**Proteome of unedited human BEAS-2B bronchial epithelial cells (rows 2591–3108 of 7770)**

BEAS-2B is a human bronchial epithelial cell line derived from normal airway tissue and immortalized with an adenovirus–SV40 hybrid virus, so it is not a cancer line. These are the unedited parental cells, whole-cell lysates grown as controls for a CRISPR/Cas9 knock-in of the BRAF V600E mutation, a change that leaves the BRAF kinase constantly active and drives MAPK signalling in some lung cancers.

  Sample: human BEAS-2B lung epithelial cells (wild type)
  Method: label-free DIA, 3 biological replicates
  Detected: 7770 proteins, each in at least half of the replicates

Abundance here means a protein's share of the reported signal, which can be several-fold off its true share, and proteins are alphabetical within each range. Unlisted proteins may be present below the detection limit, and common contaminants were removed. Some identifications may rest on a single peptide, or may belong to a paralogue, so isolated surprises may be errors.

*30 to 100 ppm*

| gene | description |
| --- | --- |
| AAMDC | Mth938 domain-containing protein |
| ABHD12 | Lysophosphatidylserine lipase ABHD12 |
| ABHD16A | Phosphatidylserine lipase ABHD16A |
| ABI2 | Abl interactor 2 |
| ABR | Active breakpoint cluster region-related protein |
| ACAA2 | 3-ketoacyl-CoA thiolase, mitochondrial |
| ACADS | Short-chain specific acyl-CoA dehydrogenase, mitochondrial |
| ACBD3 | Golgi resident protein GCP60 |
| ACBD5 | Acyl-CoA-binding domain-containing protein 5 |
| ACOT8 | Acyl-coenzyme A thioesterase 8 |
| ACOX1 | Peroxisomal acyl-coenzyme A oxidase 1 |
| ADA | Adenosine deaminase |
| ADIRF | Adipogenesis regulatory factor |
| ADNP | Activity-dependent neuroprotector homeobox protein |
| AGO2 | Protein argonaute-2 |
| AHCTF1 | Protein ELYS |
| AHNAK2 | Protein AHNAK2 |
| AKAP9 | A-kinase anchor protein 9 |
| ALAD | Delta-aminolevulinic acid dehydratase |
| AMDHD2 | N-acetylglucosamine-6-phosphate deacetylase |
| ANKMY2 | Ankyrin repeat and MYND domain-containing protein 2 |
| ANO6 | Anoctamin-6 |
| ANPEP | Aminopeptidase N |
| ARFGAP3 | ADP-ribosylation factor GTPase-activating protein 3 |
| ARID1A | AT-rich interactive domain-containing protein 1A |
| ARMC6 | Armadillo repeat-containing protein 6 |
| ASCC2 | Activating signal cointegrator 1 complex subunit 2 |
| ASCC3 | Activating signal cointegrator 1 complex subunit 3 |
| ATG101 | Autophagy-related protein 101 |
| ATG12 | Ubiquitin-like protein ATG12 |
| ATG16L1 | Autophagy-related protein 16-1 |
| ATOX1 | Copper transport protein ATOX1 |
| ATP6V0A2 | V-type proton ATPase 116 kDa subunit a 2 |
| ATPAF1 | ATP synthase mitochondrial F1 complex assembly factor 1 |
| ATXN2 | Ataxin-2 |
| ATXN3 | Ataxin-3 |
| ATXN7L3B | Ataxin-7-like protein 3B |
| AUP1 | Lipid droplet-regulating VLDL assembly factor AUP1 |
| AURKA | Aurora kinase A |
| BAD | Bcl2-associated agonist of cell death |
| BCAS2 | Pre-mRNA-splicing factor SPF27 |
| BDH1 | D-beta-hydroxybutyrate dehydrogenase, mitochondrial |
| BLOC1S3 | Biogenesis of lysosome-related organelles complex 1 subunit 3 |
| BMS1 | Ribosome biogenesis protein BMS1 homolog |
| BRAT1 | Integrator complex assembly factor BRAT1 |
| BRD2 | Bromodomain-containing protein 2 |
| BRD4 | Bromodomain-containing protein 4 |
| BRIP1 | Fanconi anemia group J protein |
| C11orf54 | Ester hydrolase C11orf54 |
| C2CD5 | C2 domain-containing protein 5 |
| C9orf78 | Splicing factor C9orf78 |
| CAMK2G | Calcium/calmodulin-dependent protein kinase type II subunit gamma |
| CAMSAP3 | Calmodulin-regulated spectrin-associated protein 3 |
| CARS2 | Probable cysteine--tRNA ligase, mitochondrial |
| CASP1 | Caspase-1 |
| CASP3 | Caspase-3 |
| CCDC43 | Coiled-coil domain-containing protein 43 |
| CCDC59 | Thyroid transcription factor 1-associated protein 26 |
| CCDC93 | Coiled-coil domain-containing protein 93 |
| CCNB1 | G2/mitotic-specific cyclin-B1 |
| CCS | Copper chaperone for superoxide dismutase |
| CDC16 | Cell division cycle protein 16 homolog |
| CDC27 | Cell division cycle protein 27 homolog |
| CDC42BPB | Serine/threonine-protein kinase MRCK beta |
| CDK5RAP3 | CDK5 regulatory subunit-associated protein 3 |
| CDK6 | Cyclin-dependent kinase 6 |
| CDKAL1 | Threonylcarbamoyladenosine tRNA methylthiotransferase |
| CEBPZ | CCAAT/enhancer-binding protein zeta |
| CELF1 | CUGBP Elav-like family member 1 |
| CEP72 | Centrosomal protein of 72 kDa |
| CHAMP1 | Chromosome alignment-maintaining phosphoprotein 1 |
| CHD1L | Chromodomain-helicase-DNA-binding protein 1-like |
| CHD8 | Chromodomain-helicase-DNA-binding protein 8 |
| CHLSN | Protein cholesin |
| CHMP7 | Charged multivesicular body protein 7 |
| CIT | Citron Rho-interacting kinase |
| CLPB | Mitochondrial disaggregase |
| CMTR1 | Cap-specific mRNA (nucleoside-2'-O-)-methyltransferase 1 |
| CNOT3 | CCR4-NOT transcription complex subunit 3 |
| CNRIP1 | CB1 cannabinoid receptor-interacting protein 1 |
| COG7 | Conserved oligomeric Golgi complex subunit 7 |
| COL5A1 | Collagen alpha-1(V) chain |
| COL5A2 | Collagen alpha-2(V) chain |
| COMMD5 | COMM domain-containing protein 5 |
| COPS8 | COP9 signalosome complex subunit 8 |
| COTL1 | Coactosin-like protein |
| COX20 | Cytochrome c oxidase assembly protein COX20, mitochondrial |
| CPA4 | Carboxypeptidase A4 |
| CPD | Carboxypeptidase D |
| CPOX | Oxygen-dependent coproporphyrinogen-III oxidase, mitochondrial |
| CTPS2 | CTP synthase 2 |
| CUL1 | Cullin-1 |
| CUL5 | Cullin-5 |
| CWC15 | Spliceosome-associated protein CWC15 homolog |
| CWF19L1 | CWF19-like protein 1 |
| CZIB | CXXC motif containing zinc binding protein |
| DAB2 | Disabled homolog 2 |
| DAPK3 | Death-associated protein kinase 3 |
| DAZAP1 | DAZ-associated protein 1 |
| DCUN1D5 | DCN1-like protein 5 |
| DDX20 | Probable ATP-dependent RNA helicase DDX20 |
| DDX54 | ATP-dependent RNA helicase DDX54 |
| DECR2 | Peroxisomal 2,4-dienoyl-CoA reductase [(3E)-enoyl-CoA-producing] |
| DGKB | Diacylglycerol kinase beta |
| DHPS | Deoxyhypusine synthase |
| DHX36 | ATP-dependent DNA/RNA helicase DHX36 |
| DHX57 | Putative ATP-dependent RNA helicase DHX57 |
| DIS3 | Exosome complex exonuclease RRP44 |
| DNAAF5 | Dynein axonemal assembly factor 5 |
| DNAJB12 | DnaJ homolog subfamily B member 12 |
| DNAJC11 | DnaJ homolog subfamily C member 11 |
| DNAJC13 | DnaJ homolog subfamily C member 13 |
| DNAJC2 | DnaJ homolog subfamily C member 2 |
| DNAJC3 | DnaJ homolog subfamily C member 3 |
| DNTTIP1 | Deoxynucleotidyltransferase terminal-interacting protein 1 |
| DPF2 | Zinc finger protein ubi-d4 |
| DPY19L1 | Protein C-mannosyl-transferase DPY19L1 |
| DPYS | Dihydropyrimidinase |
| DR1 | Protein Dr1 |
| DTD1 | D-aminoacyl-tRNA deacylase 1 |
| DVL2 | Segment polarity protein dishevelled homolog DVL-2 |
| ECT2 | Protein ECT2 |
| EEF2K | Eukaryotic elongation factor 2 kinase |
| EGLN1 | Egl nine homolog 1 |
| EIF2D | Eukaryotic translation initiation factor 2D |
| EIF4E2 | Eukaryotic translation initiation factor 4E type 2 |
| EMC1 | ER membrane protein complex subunit 1 |
| EMC6 | ER membrane protein complex subunit 6 |
| EMC7 | Endoplasmic reticulum membrane protein complex subunit 7 |
| ENG | Endoglin |
| EPN1 | Epsin-1 |
| EPS15 | Epidermal growth factor receptor substrate 15 |
| EPS15L1 | Epidermal growth factor receptor substrate 15-like 1 |
| ERAP2 | Endoplasmic reticulum aminopeptidase 2 |
| ERGIC2 | Endoplasmic reticulum-Golgi intermediate compartment protein 2 |
| EXOC1 | Exocyst complex component 1 |
| EXOC3 | Exocyst complex component 3 |
| FADS1 | Acyl-CoA (8-3)-desaturase |
| FAF1 | FAS-associated factor 1 |
| FAH | Fumarylacetoacetase |
| FAM136A | Protein FAM136A |
| FAM234A | Protein FAM234A |
| FAM91A1 | Protein FAM91A1 |
| FBLIM1 | Filamin-binding LIM protein 1 |
| FBLN2 | Fibulin-2 |
| FDX1 | Adrenodoxin, mitochondrial |
| FHIP2A | FHF complex subunit HOOK interacting protein 2A |
| FIRRM | FIGNL1-interacting regulator of recombination and mitosis |
| FKBP8 | Peptidyl-prolyl cis-trans isomerase FKBP8 |
| FMO5 | Flavin-containing monooxygenase 5 |
| FNTB | Protein farnesyltransferase subunit beta |
| FRYL | Protein furry homolog-like |
| FTSJ3 | pre-rRNA 2'-O-ribose RNA methyltransferase FTSJ3 |
| FZD2 | Frizzled-2 |
| GABPA | GA-binding protein alpha chain |
| GAK | Cyclin-G-associated kinase |
| GATAD2B | Transcriptional repressor p66-beta |
| GCA | Grancalcin |
| GCDH | Glutaryl-CoA dehydrogenase, mitochondrial |
| GEMIN5 | Gem-associated protein 5 |
| GGA2 | ADP-ribosylation factor-binding protein GGA2 |
| GINS3 | DNA replication complex GINS protein PSF3 |
| GIT2 | ARF GTPase-activating protein GIT2 |
| GLB1 | Beta-galactosidase |
| GLTP | Glycolipid transfer protein |
| GNE | Bifunctional UDP-N-acetylglucosamine 2-epimerase/N-acetylmannosamine kinase |
| GOLGA4 | Golgin subfamily A member 4 |
| GOLGB1 | Golgin subfamily B member 1 |
| GOLM1 | Golgi membrane protein 1 |
| GOLPH3 | Golgi phosphoprotein 3 |
| GOLPH3L | Golgi phosphoprotein 3-like |
| GOPC | Golgi-associated PDZ and coiled-coil motif-containing protein |
| GPALPP1 | GPALPP motifs-containing protein 1 |
| GPATCH11 | G patch domain-containing protein 11 |
| GPX4 | Phospholipid hydroperoxide glutathione peroxidase GPX4 |
| GPX8 | Probable glutathione peroxidase 8 |
| GRN | Progranulin |
| GSDME | Gasdermin-E |
| GTF2F1 | General transcription factor IIF subunit 1 |
| GTF3C1 | General transcription factor 3C polypeptide 1 |
| GTF3C3 | General transcription factor 3C polypeptide 3 |
| GTF3C4 | General transcription factor 3C polypeptide 4 |
| GTF3C5 | General transcription factor 3C polypeptide 5 |
| HABP4 | Intracellular hyaluronan-binding protein 4 |
| HARS2 | Histidine--tRNA ligase, mitochondrial |
| HAX1 | HCLS1-associated protein X-1 |
| HDAC2 | Histone deacetylase 2 |
| HDGFL3 | Hepatoma-derived growth factor-related protein 3 |
| HIKESHI | Protein Hikeshi |
| HMGCL | Hydroxymethylglutaryl-CoA lyase, mitochondrial |
| HOMER3 | Homer protein homolog 3 |
| HPF1 | Histone PARylation factor 1 |
| HS2ST1 | Heparan sulfate 2-O-sulfotransferase 1 |
| HSDL2 | Hydroxysteroid dehydrogenase-like protein 2 |
| HSPG2 | Basement membrane-specific heparan sulfate proteoglycan core protein |
| HTRA2 | Serine protease HTRA2, mitochondrial |
| INF2 | Inverted formin-2 |
| INPP1 | Inositol polyphosphate 1-phosphatase |
| INPPL1 | Phosphatidylinositol 3,4,5-trisphosphate 5-phosphatase 2 |
| INTS11 | Integrator complex subunit 11 |
| ISCU | Iron-sulfur cluster assembly enzyme ISCU |
| ITPR3 | Inositol 1,4,5-trisphosphate-gated calcium channel ITPR3 |
| KATNA1 | Katanin p60 ATPase-containing subunit A1 |
| KCT2 | Keratinocyte-associated transmembrane protein 2 |
| KCTD3 | BTB/POZ domain-containing protein KCTD3 |
| KDM2A | Lysine-specific demethylase 2A |
| KDM3B | Lysine-specific demethylase 3B |
| KDSR | 3-ketodihydrosphingosine reductase |
| KIAA1217 | Sickle tail protein homolog |
| KIF15 | Kinesin-like protein KIF15 |
| KIF1B | Kinesin-like protein KIF1B |
| KRR1 | KRR1 small subunit processome component homolog |
| KTI12 | Protein KTI12 homolog |
| LAMB2 | Laminin subunit beta-2 |
| LDAH | Lipid droplet-associated hydrolase |
| LIMCH1 | LIM and calponin homology domains-containing protein 1 |
| LRPAP1 | Alpha-2-macroglobulin receptor-associated protein |
| LRRFIP2 | Leucine-rich repeat flightless-interacting protein 2 |
| LSM14A | Protein LSM14 homolog A |
| MACROD1 | ADP-ribose glycohydrolase MACROD1 |
| MAN2B1 | Lysosomal alpha-mannosidase |
| MAP7D3 | MAP7 domain-containing protein 3 |
| MAPK14 | Mitogen-activated protein kinase 14 |
| MAPKAPK2 | MAP kinase-activated protein kinase 2 |
| MARCHF5 | E3 ubiquitin-protein ligase MARCHF5 |
| MARK2 | Serine/threonine-protein kinase MARK2 |
| MB21D2 | Nucleotidyltransferase MB21D2 |
| MCRIP1 | Mapk-regulated corepressor-interacting protein 1 |
| MDC1 | Mediator of DNA damage checkpoint protein 1 |
| MDN1 | Midasin |
| MEAF6 | Chromatin modification-related protein MEAF6 |
| MED14 | Mediator of RNA polymerase II transcription subunit 14 |
| MED20 | Mediator of RNA polymerase II transcription subunit 20 |
| METAP2 | Methionine aminopeptidase 2 |
| MFSD1 | Lysosomal dipeptide transporter MFSD1 |
| MGME1 | Mitochondrial genome maintenance exonuclease 1 |
| MOB4 | MOB-like protein phocein |
| MON2 | Protein MON2 homolog |
| MOXD1 | DBH-like monooxygenase protein 1 |
| MPI | Mannose-6-phosphate isomerase |
| MPP1 | 55 kDa erythrocyte membrane protein |
| MRFAP1 | MORF4 family-associated protein 1 |
| MROH1 | Maestro heat-like repeat-containing protein family member 1 |
| MRPL13 | Large ribosomal subunit protein uL13m |
| MRPL19 | Large ribosomal subunit protein bL19m |
| MRPL49 | Large ribosomal subunit protein mL49 |
| MRPS12 | Small ribosomal subunit protein uS12m |
| MRPS15 | Small ribosomal subunit protein uS15m |
| MSRB3 | Methionine-R-sulfoxide reductase B3 |
| MT-ATP8 | ATP synthase F(0) complex subunit 8 |
| MTA1 | Metastasis-associated protein MTA1 |
| MTM1 | Myotubularin |
| MTMR11 | Myotubularin-related protein 11 |
| MTMR3 | Phosphatidylinositol-3,5-bisphosphate 3-phosphatase MTMR3 |
| MTMR6 | Phosphatidylinositol-3,5-bisphosphate 3-phosphatase MTMR6 |
| MTOR | Serine/threonine-protein kinase mTOR |
| MTX2 | Metaxin-2 |
| MXRA7 | Matrix-remodeling-associated protein 7 |
| MYLK | Myosin light chain kinase, smooth muscle |
| MYO18A | Unconventional myosin-XVIIIa |
| MYO1E | Unconventional myosin-Ie |
| MYO9B | Unconventional myosin-IXb |
| NAGA | Alpha-N-acetylgalactosaminidase |
| NAT14 | Probable N-acetyltransferase 14 |
| NBN | Nibrin |
| NCAPD3 | Condensin-2 complex subunit D3 |
| NCAPG | Condensin complex subunit 3 |
| NCAPG2 | Condensin-2 complex subunit G2 |
| NCBP3 | Nuclear cap-binding protein subunit 3 |
| NDC1 | Nucleoporin NDC1 |
| NDUFA13 | NADH dehydrogenase [ubiquinone] 1 alpha subcomplex subunit 13 |
| NDUFA2 | NADH dehydrogenase [ubiquinone] 1 alpha subcomplex subunit 2 |
| NDUFB9 | NADH dehydrogenase [ubiquinone] 1 beta subcomplex subunit 9 |
| NEDD1 | Protein NEDD1 |
| NELFB | Negative elongation factor B |
| NF2 | Merlin |
| NFKB1 | Nuclear factor NF-kappa-B p105 subunit |
| NIFK | MKI67 FHA domain-interacting nucleolar phosphoprotein |
| NMNAT1 | Nicotinamide/nicotinic acid mononucleotide adenylyltransferase 1 |
| NMRAL1 | NmrA-like family domain-containing protein 1 |
| NOL10 | Nucleolar protein 10 |
| NOL9 | Polynucleotide 5'-hydroxyl-kinase NOL9 |
| NOP9 | Nucleolar protein 9 |
| NOSIP | Nitric oxide synthase-interacting protein |
| NRP1 | Neuropilin-1 |
| NSA2 | Ribosome biogenesis protein NSA2 homolog |
| NSMCE1 | Non-structural maintenance of chromosomes element 1 homolog |
| NSUN4 | 5-cytosine rRNA methyltransferase NSUN4 |
| NTPCR | Cancer-related nucleoside-triphosphatase |
| NUDT3 | Diphosphoinositol polyphosphate phosphohydrolase 1 |
| NUDT4B | Diphosphoinositol polyphosphate phosphohydrolase NUDT4B |
| NUF2 | Kinetochore protein Nuf2 |
| OAS3 | 2'-5'-oligoadenylate synthase 3 |
| OBSL1 | Obscurin-like protein 1 |
| OC90 | Otoconin-90 |
| OPA1 | Dynamin-like GTPase OPA1, mitochondrial |
| ORC5 | Origin recognition complex subunit 5 |
| OSBP | Oxysterol-binding protein 1 |
| OSBPL3 | Oxysterol-binding protein-related protein 3 |
| OSGEP | tRNA N6-adenosine threonylcarbamoyltransferase |
| OTUD4 | OTU domain-containing protein 4 |
| OTULIN | Ubiquitin thioesterase otulin |
| P3H2 | Prolyl 3-hydroxylase 2 |
| P3H3 | Prolyl 3-hydroxylase 3 |
| PAF1 | RNA polymerase II-associated factor 1 homolog |
| PALM | Paralemmin-1 |
| PALS2 | Protein PALS2 |
| PAM16 | Mitochondrial import inner membrane translocase subunit TIM16 |
| PANK4 | 4'-phosphopantetheine phosphatase |
| PAPOLA | Poly(A) polymerase alpha |
| PARG | Poly(ADP-ribose) glycohydrolase |
| PARN | Poly(A)-specific ribonuclease PARN |
| PATL1 | Protein PAT1 homolog 1 |
| PCNT | Pericentrin |
| PDCD11 | Protein RRP5 homolog |
| PDCL3 | Phosducin-like protein 3 |
| PDE1C | Dual specificity calcium/calmodulin-dependent 3',5'-cyclic nucleotide phosphodiesterase 1C |
| PDIA5 | Protein disulfide-isomerase A5 |
| PDPK1 | 3-phosphoinositide-dependent protein kinase 1 |
| PDS5A | Sister chromatid cohesion protein PDS5 homolog A |
| PDXDC1 | Pyridoxal-dependent decarboxylase domain-containing protein 1 |
| PEX11B | Peroxisomal membrane protein 11B |
| PFKFB3 | 6-phosphofructo-2-kinase/fructose-2,6-bisphosphatase 3 |
| PIGS | GPI-anchor transamidase component PIGS |
| PIGT | GPI-anchor transamidase component PIGT |
| PIK3C2A | Phosphatidylinositol 4-phosphate 3-kinase C2 domain-containing subunit alpha |
| PIP4K2B | Phosphatidylinositol 5-phosphate 4-kinase type-2 beta |
| PITHD1 | PITH domain-containing protein 1 |
| PLK1 | Serine/threonine-protein kinase PLK1 |
| PNPLA6 | Patatin-like phospholipase domain-containing protein 6 |
| POGLUT2 | Protein O-glucosyltransferase 2 |
| POLD3 | DNA polymerase delta subunit 3 |
| POLR1B | DNA-directed RNA polymerase I subunit RPA2 |
| POLR2A | DNA-directed RNA polymerase II subunit RPB1 |
| POLR2J | DNA-directed RNA polymerase II subunit RPB11-a |
| POLR3F | DNA-directed RNA polymerase III subunit RPC6 |
| PPAT | Amidophosphoribosyltransferase |
| PPFIA1 | Liprin-alpha-1 |
| PPM1F | Protein phosphatase 1F |
| PPP1R35 | Protein phosphatase 1 regulatory subunit 35 |
| PPP4R1 | Serine/threonine-protein phosphatase 4 regulatory subunit 1 |
| PPP4R3A | Serine/threonine-protein phosphatase 4 regulatory subunit 3A |
| PPT1 | Palmitoyl-protein thioesterase 1 |
| PQBP1 | Polyglutamine-binding protein 1 |
| PREP | Prolyl endopeptidase |
| PREPL | Prolyl endopeptidase-like |
| PRIM2 | DNA primase large subunit |
| PRKCA | Protein kinase C alpha type |
| PRKCI | Protein kinase C iota type |
| PRNP | Major prion protein |
| PRP4K | Serine/threonine-protein kinase PRP4 homolog |
| PRPF38A | Pre-mRNA-splicing factor 38A |
| PRPSAP1 | Phosphoribosyl pyrophosphate synthase-associated protein 1 |
| PTPN2 | Tyrosine-protein phosphatase non-receptor type 2 |
| PUM2 | Pumilio homolog 2 |
| PUM3 | Pumilio homolog 3 |
| PURA | Transcriptional activator protein Pur-alpha |
| PUS1 | Pseudouridylate synthase 1 homolog |
| PXMP2 | Peroxisomal membrane protein 2 |
| QRICH1 | Transcriptional regulator QRICH1 |
| RABEP2 | Rab GTPase-binding effector protein 2 |
| RAF1 | RAF proto-oncogene serine/threonine-protein kinase |
| RALB | Ras-related protein Ral-B |
| RAP1GDS1 | Rap1 GTPase-GDP dissociation stimulator 1 |
| RBM17 | Splicing factor 45 |
| RBM22 | Pre-mRNA-splicing factor RBM22 |
| RBM26 | RNA-binding protein 26 |
| RBM27 | RNA-binding protein 27 |
| RBM5 | RNA-binding protein 5 |
| RBMS2 | RNA-binding motif, single-stranded-interacting protein 2 |
| RIDA | 2-iminobutanoate/2-iminopropanoate deaminase |
| RIF1 | Telomere-associated protein RIF1 |
| RING1 | E3 ubiquitin-protein ligase RING1 |
| RNF114 | E3 ubiquitin-protein ligase RNF114 |
| RNF20 | E3 ubiquitin-protein ligase BRE1A |
| RNF214 | RING finger protein 214 |
| ROCK1 | Rho-associated protein kinase 1 |
| RPE | Ribulose-phosphate 3-epimerase |
| RPP30 | Ribonuclease P protein subunit p30 |
| RPRD1A | Regulation of nuclear pre-mRNA domain-containing protein 1A |
| RPS6KC1 | Ribosomal protein S6 kinase delta-1 |
| RRP1 | Ribosomal RNA processing protein 1 homolog A |
| RRS1 | Ribosome biogenesis regulatory protein homolog |
| RUFY1 | RUN and FYVE domain-containing protein 1 |
| RWDD4 | RWD domain-containing protein 4 |
| SAAL1 | Protein SAAL1 |
| SCYL2 | SCY1-like protein 2 |
| SDC4 | Syndecan-4 |
| SDF2 | Stromal cell-derived factor 2 |
| SGSH | N-sulphoglucosamine sulphohydrolase |
| SH3BP4 | SH3 domain-binding protein 4 |
| SH3GLB1 | Endophilin-B1 |
| SHTN1 | Shootin-1 |
| SIPA1 | Signal-induced proliferation-associated protein 1 |
| SLC12A4 | Solute carrier family 12 member 4 |
| SLC16A1 | Monocarboxylate transporter 1 |
| SLC25A22 | Mitochondrial glutamate carrier 1 |
| SLC25A4 | ADP/ATP translocase 1 |
| SLC4A2 | Anion exchange protein 2 |
| SLC4A7 | Sodium bicarbonate cotransporter 3 |
| SLIT1 | Slit homolog 1 protein |
| SMAP2 | Stromal membrane-associated protein 2 |
| SMG1 | Serine/threonine-protein kinase SMG1 |
| SMG9 | Nonsense-mediated mRNA decay factor SMG9 |
| SMNDC1 | Survival of motor neuron-related-splicing factor 30 |
| SMPD4 | Sphingomyelin phosphodiesterase 4 |
| SMYD5 | Protein-lysine N-trimethyltransferase SMYD5 |
| SNX24 | Sorting nexin-24 |
| SNX4 | Sorting nexin-4 |
| SNX8 | Sorting nexin-8 |
| SORD | Sorbitol dehydrogenase |
| SPAG7 | Sperm-associated antigen 7 |
| SPG21 | Maspardin |
| SPRYD7 | SPRY domain-containing protein 7 |
| SPTLC2 | Serine palmitoyltransferase 2 |
| SRR | Serine racemase |
| SSH3 | Protein phosphatase Slingshot homolog 3 |
| STAG1 | Cohesin subunit SA-1 |
| STAM | Signal transducing adapter molecule 1 |
| STAT2 | Signal transducer and activator of transcription 2 |
| STRN3 | Striatin-3 |
| STRN4 | Striatin-4 |
| SUN1 | SUN domain-containing protein 1 |
| SUPT4H1 | Transcription elongation factor SPT4 |
| SURF1 | Surfeit locus protein 1 |
| SYNM | Synemin |
| TACC3 | Transforming acidic coiled-coil-containing protein 3 |
| TANC1 | Protein TANC1 |
| TAOK3 | Serine/threonine-protein kinase TAO3 |
| TAPBP | Tapasin |
| TARS2 | Threonine--tRNA ligase, mitochondrial |
| TBC1D13 | TBC1 domain family member 13 |
| TBC1D17 | TBC1 domain family member 17 |
| TBC1D2 | TBC1 domain family member 2A |
| TBC1D9B | TBC1 domain family member 9B |
| TBCE | Tubulin-specific chaperone E |
| TBK1 | Serine/threonine-protein kinase TBK1 |
| TBL2 | Transducin beta-like protein 2 |
| TBL3 | Transducin beta-like protein 3 |
| TCIRG1 | V-type proton ATPase 116 kDa subunit a 3 |
| TEX10 | Testis-expressed protein 10 |
| TEX264 | Testis-expressed protein 264 |
| TGOLN2 | Trans-Golgi network integral membrane protein 2 |
| THBS1 | Thrombospondin-1 |
| THG1L | Probable tRNA(His) guanylyltransferase |
| THOC5 | THO complex subunit 5 |
| THOC7 | THO complex subunit 7 |
| THUMPD3 | tRNA (guanine(6)-N(2))-methyltransferase THUMP3 |
| TIMM8A | Mitochondrial import inner membrane translocase subunit Tim8 A |
| TIMM8B | Mitochondrial import inner membrane translocase subunit Tim8 B |
| TMA7 | Translation machinery-associated protein 7 |
| TMED2 | Transmembrane emp24 domain-containing protein 2 |
| TMEM160 | Transmembrane protein 160 |
| TMEM30A | Cell cycle control protein 50A |
| TMEM41B | Transmembrane protein 41B |
| TMX2 | Thioredoxin-related transmembrane protein 2 |
| TMX4 | Thioredoxin-related transmembrane protein 4 |
| TNFRSF12A | Tumor necrosis factor receptor superfamily member 12A |
| TNPO2 | Transportin-2 |
| TNPO3 | Transportin-3 |
| TOE1 | Target of EGR1 protein 1 |
| TOR2A | Torsin-2A |
| TOX4 | TOX high mobility group box family member 4 |
| TRA2B | Transformer-2 protein homolog beta |
| TRAPPC2L | Trafficking protein particle complex subunit 2-like protein |
| TRAPPC4 | Trafficking protein particle complex subunit 4 |
| TRIM21 | E3 ubiquitin-protein ligase TRIM21 |
| TRIM32 | E3 ubiquitin-protein ligase TRIM32 |
| TRIM56 | E3 ubiquitin-protein ligase TRIM56 |
| TRIQK | Triple QxxK/R motif-containing protein |
| TRMT2A | tRNA (uracil-5-)-methyltransferase homolog A |
| TRNT1 | CCA tRNA nucleotidyltransferase 1, mitochondrial |
| TSEN34 | tRNA-splicing endonuclease subunit Sen34 |
| TST | Thiosulfate sulfurtransferase |
| TTC27 | Tetratricopeptide repeat protein 27 |
| TTC4 | Tetratricopeptide repeat protein 4 |
| TTI1 | TELO2-interacting protein 1 homolog |
| TTI2 | TELO2-interacting protein 2 |
| TUBGCP2 | Gamma-tubulin complex component 2 |
| TUBGCP3 | Gamma-tubulin complex component 3 |
| TWF1 | Twinfilin-1 |
| UBAP2 | Ubiquitin-associated protein 2 |
| UBE2O | (E3-independent) E2 ubiquitin-conjugating enzyme |
| UBQLN2 | Ubiquilin-2 |
| UEVLD | Ubiquitin-conjugating enzyme E2 variant 3 |
| UPP1 | Uridine phosphorylase 1 |
| UQCRQ | Cytochrome b-c1 complex subunit 8 |
| USP11 | Ubiquitin carboxyl-terminal hydrolase 11 |
| USP15 | Ubiquitin carboxyl-terminal hydrolase 15 |
| USP24 | Ubiquitin carboxyl-terminal hydrolase 24 |
| USP47 | Ubiquitin carboxyl-terminal hydrolase 47 |
| UTP20 | Small subunit processome component 20 homolog |
| UTP23 | rRNA-processing protein UTP23 homolog |
| UTP3 | Something about silencing protein 10 |
| UTP6 | U3 small nucleolar RNA-associated protein 6 homolog |
| VASN | Vasorin |
| VCPIP1 | Deubiquitinating protein VCPIP1 |
| VPS16 | Vacuolar protein sorting-associated protein 16 homolog |
| VPS28 | Vacuolar protein sorting-associated protein 28 homolog |
| VPS36 | Vacuolar protein-sorting-associated protein 36 |
| WASHC4 | WASH complex subunit 4 |
| WDHD1 | WD repeat and HMG-box DNA-binding protein 1 |
| WDR33 | pre-mRNA 3' end processing protein WDR33 |
| WDR43 | WD repeat-containing protein 43 |
| WFS1 | Wolframin |
| WIZ | Protein Wiz |
| WTAP | Pre-mRNA-splicing regulator WTAP |
| XRCC4 | DNA repair protein XRCC4 |
| YARS2 | Tyrosine--tRNA ligase, mitochondrial |
| YLPM1 | YLP motif-containing protein 1 |
| YTHDF2 | YTH domain-containing family protein 2 |
| ZC3H11A | Zinc finger CCCH domain-containing protein 11A |
| ZC3H14 | Zinc finger CCCH domain-containing protein 14 |
| ZFTRAF1 | Zinc finger TRAF-type-containing protein 1 |
| ZNF598 | E3 ubiquitin-protein ligase ZNF598 |
| ZNF638 | Zinc finger protein 638 |
| ZPR1 | Zinc finger protein ZPR1 |
| ZWINT | Outer kinetochore KNL1 complex subunit ZWINT |